Deformed epidermal autoregulatory factor 1 homolog (Deaf1), Mus musculus [Q9Z1T5]

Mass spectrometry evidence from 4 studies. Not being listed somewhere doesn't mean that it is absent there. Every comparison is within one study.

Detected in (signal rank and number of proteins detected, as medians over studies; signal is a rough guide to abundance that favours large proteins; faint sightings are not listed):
• naive CD4+ T cells	no. 1700 of 4500 (1 study)

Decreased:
• primary B cells from mouse lymph nodes, activated in culture | LPS + IL-4 stimulation vs naive | quantified only in naive (n=3)

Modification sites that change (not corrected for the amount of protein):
• S177 phosphorylation (Q9Z1T5): mouse Ba/F3 pro-B cells expressing JAK2 | ruxolitinib and EPO vs EPO alone, wild-type JAK2 | 3-fold higher (n=4)
• S177 phosphorylation (Q9Z1T5): mouse Ba/F3 cells expressing FLT3-ITD with the insertion in the juxtamembrane domain | quizartinib (24 h) vs untreated | 2.3-fold higher (n=4)
• T172 phosphorylation (Q9Z1T5): mouse Ba/F3 pro-B cells expressing JAK2 | ruxolitinib and EPO vs EPO alone, wild-type JAK2 | quantified only in WT RUX+EPO (n=4)